## Glycine max LOC100780824 – Adenylyl cyclase-associated protein

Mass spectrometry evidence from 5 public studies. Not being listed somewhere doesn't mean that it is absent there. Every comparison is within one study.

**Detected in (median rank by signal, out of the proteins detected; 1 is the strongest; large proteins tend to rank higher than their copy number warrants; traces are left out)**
- root  no. 760 of 5500 (1 study)
- leaf  no. 1500 of 7200 (1 study)
- radicle  no. 1600 of 3100 (1 study)
- alternative protein food  no. 2200 of 4300 (1 study)
- seed  no. 2400 of 3500 (1 study)